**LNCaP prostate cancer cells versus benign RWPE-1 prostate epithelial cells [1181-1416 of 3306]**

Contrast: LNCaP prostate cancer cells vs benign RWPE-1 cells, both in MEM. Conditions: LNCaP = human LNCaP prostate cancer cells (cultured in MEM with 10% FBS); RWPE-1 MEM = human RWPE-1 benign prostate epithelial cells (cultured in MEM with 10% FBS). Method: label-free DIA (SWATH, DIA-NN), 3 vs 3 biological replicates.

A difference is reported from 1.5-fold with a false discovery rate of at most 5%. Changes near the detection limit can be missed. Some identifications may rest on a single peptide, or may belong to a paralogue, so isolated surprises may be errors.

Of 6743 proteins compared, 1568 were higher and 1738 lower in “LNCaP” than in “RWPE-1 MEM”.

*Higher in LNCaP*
B3GALT6 (Beta-1,3-galactosyltransferase 6): 2.9×; EIF2AK4 (eIF-2-alpha kinase GCN2): 2.9×; ALKBH5 (RNA demethylase ALKBH5): 2.9×; AGAP3 (Arf-GAP with GTPase, ANK repeat and PH domain-containing protein 3): 2.9×; DBT (Lipoamide acyltransferase component of branched-chain alpha-keto acid dehydrogenase complex, mitochondrial): 2.9×; ARSA (Arylsulfatase A): 2.9×; BNIP3L (BCL2/adenovirus E1B 19 kDa protein-interacting protein 3-like): 2.9×; CIRBP (Cold-inducible RNA-binding protein): 2.9×; RASEF (Ras and EF-hand domain-containing protein): 2.9×; CLTA (Clathrin light chain A): 2.9×; HINT2 (Adenosine 5'-monophosphoramidase HINT2): 2.9×; NECAP1 (Adaptin ear-binding coat-associated protein 1): 2.9×.
NAXE (NAD(P)H-hydrate epimerase): 2.9×; TXN2 (Thioredoxin, mitochondrial): 2.9×; SUCLG2 (Succinate--CoA ligase [GDP-forming] subunit beta, mitochondrial): 2.9×; PPOX (Protoporphyrinogen oxidase): 2.9×; TMED4 (Transmembrane emp24 domain-containing protein 4): 2.9×; TMEM223 (Transmembrane protein 223): 2.9×; SLC25A16 (Solute carrier family 25 member 16): 2.9×; GRHPR (Glyoxylate reductase/hydroxypyruvate reductase): 2.9×; POMGNT1 (Protein O-linked-mannose beta-1,2-N-acetylglucosaminyltransferase 1): 2.9×; PTCD2 (Pentatricopeptide repeat-containing protein 2, mitochondrial): 2.9×; ADO (2-aminoethanethiol dioxygenase): 2.9×; SLC30A9 (Proton-coupled zinc antiporter SLC30A9, mitochondrial): 2.9×.
MCAT (Malonyl-CoA-acyl carrier protein transacylase, mitochondrial): 2.9×; SLC39A14 (Metal cation symporter ZIP14): 2.9×; TBCEL (Tubulin-specific chaperone cofactor E-like protein): 2.8×; KIAA2013 (Uncharacterized protein KIAA2013): 2.8×; ISCA2 (Iron-sulfur cluster assembly 2 homolog, mitochondrial): 2.8×; AP3S2 (AP-3 complex subunit sigma-2): 2.8×; BPNT2 (Golgi-resident adenosine 3',5'-bisphosphate 3'-phosphatase): 2.8×; DGLUCY (D-glutamate cyclase, mitochondrial): 2.8×; DDHD1 (Phospholipase DDHD1): 2.8×; AIDA (Axin interactor, dorsalization-associated protein): 2.8×; MTFMT (Methionyl-tRNA formyltransferase, mitochondrial): 2.8×; REPS2 (RalBP1-associated Eps domain-containing protein 2): 2.8×.
ALDH1B1 (Aldehyde dehydrogenase X, mitochondrial): 2.8×; MRPL34 (Large ribosomal subunit protein bL34m): 2.8×; HEBP2 (Heme-binding protein 2): 2.8×; RMDN1 (Regulator of microtubule dynamics protein 1): 2.8×; AKR1E2 (1,5-anhydro-D-fructose reductase): 2.8×; HAGH (Hydroxyacylglutathione hydrolase, mitochondrial): 2.8×; MTFP1 (Mitochondrial fission process protein 1): 2.8×; PRPS1 (Ribose-phosphate pyrophosphokinase 1): 2.8×; ITGB5 (Integrin beta-5): 2.8×; UQCRHL (Cytochrome b-c1 complex subunit 6-like, mitochondrial): 2.8×; LRBA (Lipopolysaccharide-responsive and beige-like anchor protein): 2.8×; PLCB4 (1-phosphatidylinositol 4,5-bisphosphate phosphodiesterase beta-4): 2.8×.
ZNF24 (Zinc finger protein 24): 2.8×; B3GAT3 (Galactosylgalactosylxylosylprotein 3-beta-glucuronosyltransferase 3): 2.8×; EPCAM (Epithelial cell adhesion molecule): 2.8×; MLH1 (DNA mismatch repair protein Mlh1): 2.8×; DCK (Deoxycytidine kinase): 2.8×; RABL2A/RABL2B (Rab-like protein 2A): 2.8×; PODXL (Podocalyxin): 2.8×; MLYCD (Malonyl-CoA decarboxylase, mitochondrial): 2.7×; LRCH3 (DISP complex protein LRCH3): 2.7×; BNIP3 (BCL2/adenovirus E1B 19 kDa protein-interacting protein 3): 2.7×; SLC4A7 (Sodium bicarbonate cotransporter 3): 2.7×; COPG2 (Coatomer subunit gamma-2): 2.7×.
OXSM (3-oxoacyl-[acyl-carrier-protein] synthase, mitochondrial): 2.7×; SLC25A25 (Mitochondrial adenyl nucleotide antiporter SLC25A25): 2.7×; RAC3 (Ras-related C3 botulinum toxin substrate 3): 2.7×; GTF2E2 (Transcription initiation factor IIE subunit beta): 2.7×; SMPD1 (Sphingomyelin phosphodiesterase): 2.7×; GDPD1 (Lysophospholipase D GDPD1): 2.7×; ETFRF1 (Electron transfer flavoprotein regulatory factor 1): 2.7×; FLVCR1 (Choline/ethanolamine transporter FLVCR1): 2.7×; ITPK1 (Inositol-tetrakisphosphate 1-kinase): 2.7×; IFRD1 (Interferon-related developmental regulator 1): 2.7×; RRM2B (Ribonucleoside-diphosphate reductase subunit M2 B): 2.7×; ABHD14B (Putative protein-lysine deacylase ABHD14B): 2.7×.
LGMN (Legumain): 2.7×; XPO7 (Exportin-7): 2.7×; CHTF8 (Chromosome transmission fidelity protein 8 homolog): 2.7×; PTCD1 (Pentatricopeptide repeat-containing protein 1, mitochondrial): 2.7×; PDXDC1 (Pyridoxal-dependent decarboxylase domain-containing protein 1): 2.7×; PYCR2 (Pyrroline-5-carboxylate reductase 2): 2.7×; AMZ2 (Archaemetzincin-2): 2.7×; IMPA1 (Inositol monophosphatase 1): 2.7×; BTD (Biotinidase): 2.6×; APPL2 (DCC-interacting protein 13-beta): 2.6×; D2HGDH (D-2-hydroxyglutarate dehydrogenase, mitochondrial): 2.6×; SRD5A3 (Polyprenal reductase): 2.6×.
GRPEL1 (GrpE protein homolog 1, mitochondrial): 2.6×; UNC119B (Protein unc-119 homolog B): 2.6×; MARS2 (Methionine--tRNA ligase, mitochondrial): 2.6×; IRF2BPL (Probable E3 ubiquitin-protein ligase IRF2BPL): 2.6×; PPP3CA (Protein phosphatase 3 catalytic subunit alpha): 2.6×; GLA (Alpha-galactosidase A): 2.6×; PTGR3 (Prostaglandin reductase 3): 2.6×; P3H1 (Prolyl 3-hydroxylase 1): 2.6×; CMTM4 (CKLF-like MARVEL transmembrane domain-containing protein 4): 2.6×; OCRL (Inositol polyphosphate 5-phosphatase OCRL): 2.6×; PPIF (Peptidyl-prolyl cis-trans isomerase F, mitochondrial): 2.6×; ZMYM2 (Zinc finger MYM-type protein 2): 2.6×.
MUTYH (Adenine DNA glycosylase): 2.6×; MLEC (Malectin): 2.6×; SPRYD4 (SPRY domain-containing protein 4): 2.6×; IGF2R (Cation-independent mannose-6-phosphate receptor): 2.6×; NUDT18 (8-oxo-dGDP phosphatase NUDT18): 2.6×; ACOX1 (Peroxisomal acyl-coenzyme A oxidase 1): 2.6×; R3HCC1 (R3H and coiled-coil domain-containing protein 1): 2.6×; NIPSNAP2 (Protein NipSnap homolog 2): 2.6×; MTMR9 (Myotubularin-related protein 9): 2.6×; SIN3B (Paired amphipathic helix protein Sin3b): 2.6×; DSCC1 (Sister chromatid cohesion protein DCC1): 2.6×; SEC24D (Protein transport protein Sec24D): 2.6×.
IQSEC2 (IQ motif and SEC7 domain-containing protein 2): 2.6×; AP1G2 (AP-1 complex subunit gamma-like 2): 2.6×; ME2 (NAD-dependent malic enzyme, mitochondrial): 2.6×; LONP2 (Lon protease homolog 2, peroxisomal): 2.6×; NDUFAF5 (Arginine-hydroxylase NDUFAF5, mitochondrial): 2.6×; MMAA (Methylmalonic aciduria type A protein, mitochondrial): 2.6×; TLCD1 (TLC domain-containing protein 1): 2.6×; RAB17 (Ras-related protein Rab-17): 2.6×; FLOT1 (Flotillin-1): 2.6×; GINS3 (DNA replication complex GINS protein PSF3): 2.6×.

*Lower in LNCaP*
PHF3 (PHD finger protein 3): 2.9×; AAMP (Angio-associated migratory cell protein): 2.9×; HSD17B12 (Very-long-chain 3-oxoacyl-CoA reductase): 2.9×; STK24 (Serine/threonine-protein kinase 24): 2.9×; SPINT1 (Kunitz-type protease inhibitor 1): 2.9×; AKR1C3 (Aldo-keto reductase family 1 member C3): 2.9×; FER (Tyrosine-protein kinase Fer): 2.9×; ARL15 (ADP-ribosylation factor-like protein 15): 2.9×; GNAI2 (Guanine nucleotide-binding protein G(i) subunit alpha-2): 2.9×; PTBP3 (Polypyrimidine tract-binding protein 3): 2.8×; DNAJB4 (DnaJ homolog subfamily B member 4): 2.8×; CELF3 (CUGBP Elav-like family member 3): 2.8×; CORO7 (Coronin-7): 2.8×; MECP2 (Methyl-CpG-binding protein 2): 2.8×; CAMK2D (Calcium/calmodulin-dependent protein kinase type II subunit delta): 2.8×; OSTF1 (Osteoclast-stimulating factor 1): 2.8×; PLD2 (Phospholipase D2): 2.8×.
OPA3 (Optic atrophy 3 protein): 2.8×; EHD4 (EH domain-containing protein 4): 2.8×; SLK (STE20-like serine/threonine-protein kinase): 2.8×; WASF2 (Actin-binding protein WASF2): 2.8×; KDM2A (Lysine-specific demethylase 2A): 2.8×; SRGAP2 (SLIT-ROBO Rho GTPase-activating protein 2): 2.8×; PML (Protein PML): 2.8×; SH3GLB1 (Endophilin-B1): 2.8×; RIC8A (Chaperone Ric-8A): 2.8×; TXN (Thioredoxin): 2.8×; GNB4 (Guanine nucleotide-binding protein subunit beta-4): 2.8×; HSPBP1 (Hsp70-binding protein 1): 2.8×; CBR1 (Carbonyl reductase [NADPH] 1): 2.8×; MTCH1 (Mitochondrial carrier homolog 1): 2.8×; UGP2 (UTP--glucose-1-phosphate uridylyltransferase): 2.8×; MCL1 (Induced myeloid leukemia cell differentiation protein Mcl-1): 2.8×; DAAM1 (Disheveled-associated activator of morphogenesis 1): 2.8×.
NOTCH2 (Neurogenic locus notch homolog protein 2): 2.7×; CDK11A (Cyclin-dependent kinase 11A): 2.7×; RAB25 (Ras-related protein Rab-25): 2.7×; ZFYVE19 (Abscission/NoCut checkpoint regulator): 2.7×; GAN (Gigaxonin): 2.7×; IRF2BP2 (Interferon regulatory factor 2-binding protein 2): 2.7×; CD58 (Lymphocyte function-associated antigen 3): 2.7×; SPINT2 (Kunitz-type protease inhibitor 2): 2.7×; CDKAL1 (Threonylcarbamoyladenosine tRNA methylthiotransferase): 2.7×; RIGI (Antiviral innate immune response receptor RIG-I): 2.7×; SCAF8 (SR-related and CTD-associated factor 8): 2.7×; PDP1 ([Pyruvate dehydrogenase [acetyl-transferring]]-phosphatase 1, mitochondrial): 2.7×; LSS (Lanosterol synthase): 2.7×; MAP7D1 (MAP7 domain-containing protein 1): 2.7×; ANXA4 (Annexin A4): 2.7×; DENR (Density-regulated protein): 2.7×; TES (Testin): 2.7×.
RMDN2 (Regulator of microtubule dynamics protein 2): 2.7×; MFAP3 (Microfibril-associated glycoprotein 3): 2.7×; TNFAIP8 (Tumor necrosis factor alpha-induced protein 8): 2.7×; STK38 (Serine/threonine-protein kinase 38): 2.7×; FBLIM1 (Filamin-binding LIM protein 1): 2.7×; GNB1 (Guanine nucleotide-binding protein G(I)/G(S)/G(T) subunit beta-1): 2.7×; RNH1 (Ribonuclease inhibitor): 2.7×; IRS2 (Insulin receptor substrate 2): 2.7×; C3 (Complement C3): 2.7×; TRAFD1 (TRAF-type zinc finger domain-containing protein 1): 2.7×; ACTN1 (Alpha-actinin-1): 2.7×; AP4E1 (AP-4 complex subunit epsilon-1): 2.7×; DDX60 (Probable ATP-dependent RNA helicase DDX60): 2.7×; TRAF2 (TNF receptor-associated factor 2): 2.7×; COQ5 (2-methoxy-6-polyprenyl-1,4-benzoquinol methylase, mitochondrial): 2.7×; FZD6 (Frizzled-6): 2.7×; MGMT (Methylated-DNA--protein-cysteine methyltransferase): 2.7×.
GRWD1 (Glutamate-rich WD repeat-containing protein 1): 2.7×; GATAD2B (Transcriptional repressor p66-beta): 2.7×; SAFB (Scaffold attachment factor B1): 2.7×; TPP2 (Tripeptidyl-peptidase 2): 2.6×; PXN (Paxillin): 2.6×; STAG1 (Cohesin subunit SA-1): 2.6×; SMAP1 (Stromal membrane-associated protein 1): 2.6×; GABARAPL2 (Gamma-aminobutyric acid receptor-associated protein-like 2): 2.6×; DNAJB1 (DnaJ homolog subfamily B member 1): 2.6×; FLNA (Filamin-A): 2.6×; TJAP1 (Tight junction-associated protein 1): 2.6×; CHD2 (Chromodomain-helicase-DNA-binding protein 2): 2.6×; CRYBG2 (Beta/gamma crystallin domain-containing protein 2): 2.6×; REXO4 (RNA exonuclease 4): 2.6×; GBP1 (Guanylate-binding protein 1): 2.6×; B4GALNT2 (Beta-1,4 N-acetylgalactosaminyltransferase 2): 2.6×; COQ8B (Atypical kinase COQ8B, mitochondrial): 2.6×.
MICOS10 (MICOS complex subunit MIC10): 2.6×; STK4 (Serine/threonine-protein kinase 4): 2.6×; EML2 (Echinoderm microtubule-associated protein-like 2): 2.6×; MPZL2 (Myelin protein zero-like protein 2): 2.6×; ZGPAT (Zinc finger CCCH-type with G patch domain-containing protein): 2.6×; ACIN1 (Apoptotic chromatin condensation inducer in the nucleus): 2.6×; RAB32 (Ras-related protein Rab-32): 2.6×; PDLIM2 (PDZ and LIM domain protein 2): 2.6×; RAP1B (Ras-related protein Rap-1b): 2.6×; RNPS1 (RNA-binding protein with serine-rich domain 1): 2.6×; BCL9L (B-cell CLL/lymphoma 9-like protein): 2.6×; MMS19 (MMS19 nucleotide excision repair protein homolog): 2.6×; EPHA3 (Ephrin type-A receptor 3): 2.5×; FRYL (Protein furry homolog-like): 2.5×; ITGA6 (Integrin alpha-6): 2.5×; UQCC2 (Ubiquinol-cytochrome c reductase complex assembly factor 2): 2.5×; CLN3 (Battenin): 2.5×.
ENAH (Protein enabled homolog): 2.5×; RBM12B (RNA-binding protein 12B): 2.5×; CAP1 (Adenylyl cyclase-associated protein 1): 2.5×; HPRT1 (Hypoxanthine-guanine phosphoribosyltransferase): 2.5×; DIS3 (Exosome complex exonuclease RRP44): 2.5×; WIPF2 (WAS/WASL-interacting protein family member 2): 2.5×; DNAJC11 (DnaJ homolog subfamily C member 11): 2.5×; LIMS1 (LIM and senescent cell antigen-like-containing domain protein 1): 2.5×; SLC6A9 (Sodium- and chloride-dependent glycine transporter 1): 2.5×; CXADR (Coxsackievirus and adenovirus receptor): 2.5×; TMEM185B (Transmembrane protein 185B): 2.5×; DIAPH1 (Protein diaphanous homolog 1): 2.5×; RGS10 (Regulator of G-protein signaling 10): 2.5×; ERC1 (ELKS/Rab6-interacting/CAST family member 1): 2.5×; ANO6 (Anoctamin-6): 2.5×; SERF2 (Small EDRK-rich factor 2): 2.5×.